## CHMP2B (Charged multivesicular body protein 2B) in Chlorocebus sabaeus

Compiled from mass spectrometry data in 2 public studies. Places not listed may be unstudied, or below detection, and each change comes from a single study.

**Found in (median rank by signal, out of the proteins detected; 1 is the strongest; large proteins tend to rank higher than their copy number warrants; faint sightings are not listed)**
  COS-7 cells	no. 3200 of 7900 (1 study)
  Vero E6 cells	no. 2800 of 6100 (1 study)
  Vero E6 cells (Chlorocebus sabaeus with Severe acute respiratory syndrome coronavirus 2)	no. 2900 of 6100 (1 study)